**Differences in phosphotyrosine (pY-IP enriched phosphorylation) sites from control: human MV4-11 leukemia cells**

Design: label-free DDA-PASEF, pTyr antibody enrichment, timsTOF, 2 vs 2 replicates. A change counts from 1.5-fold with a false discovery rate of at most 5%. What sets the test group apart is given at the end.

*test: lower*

| gene | residue | protein id | protein name | factor | replicates agreeing |
| --- | --- | --- | --- | --- | --- |
| PEAK3 | Y24 | Q6ZS72 | Protein PEAK3 | 17x | 2/2 |
| STAT5B | Y699 | P51692 | Signal transducer and activator of transcription 5B | 11x | 2/2 |
| GAB2 | Y476 | Q9UQC2 | GRB2-associated-binding protein 2 | 11x | 2/2 |
| MAPK3 | Y204 | P27361 | Mitogen-activated protein kinase 3 | 9.6x | 2/2 |
| MAPK1 | Y187 | P28482 | Mitogen-activated protein kinase 1 | 7.7x | 2/2 |
| SHC1 | Y427 | P29353 | SHC-transforming protein 1 | 4.8x | 2/2 |
| HVCN1 | Y35 | Q96D96 | Voltage-gated hydrogen channel 1 | 3.9x | 2/2 |
| LAT2 | Y136 | Q9GZY6 | Linker for activation of T-cells family member 2 | 3.6x | 2/2 |
| RNF114 | Y186 | Q9Y508 | E3 ubiquitin-protein ligase RNF114 | 3.5x | 2/2 |
| PIK3AP1 | Y694 | Q6ZUJ8 | Phosphoinositide 3-kinase adapter protein 1 | 2.9x | 2/2 |
| TEC | Y228 | P42680 | Tyrosine-protein kinase Tec | 2.8x | 2/2 |
| ACTB | Y198 | P60709 | Actin, cytoplasmic 1 | 2.7x | 2/2 |

What differed: 100 nM midostaurin vs vehicle. MV4-11 leukemia cells carry a FLT3 internal tandem duplication that makes this receptor tyrosine kinase constantly active and drives their growth. Midostaurin is a multi-kinase inhibitor used against FLT3-mutated acute myeloid leukemia. Cells were treated with 100 nM midostaurin or vehicle, and phosphotyrosine peptides were enriched with an antibody, so the comparison concerns tyrosine phosphorylation of individual sites.

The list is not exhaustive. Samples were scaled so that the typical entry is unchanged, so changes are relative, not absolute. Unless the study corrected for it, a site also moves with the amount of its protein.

The sites that fall are largely signalling nodes downstream of FLT3: STAT5B Y699, the adaptors GAB2 and SHC1, and the activation-loop tyrosines of ERK1 (MAPK3 Y204) and ERK2 (MAPK1 Y187). The steepest drop is at PEAK3 Y24, a site on a pseudokinase scaffold. All changes are decreases, as expected when an upstream tyrosine kinase is inhibited.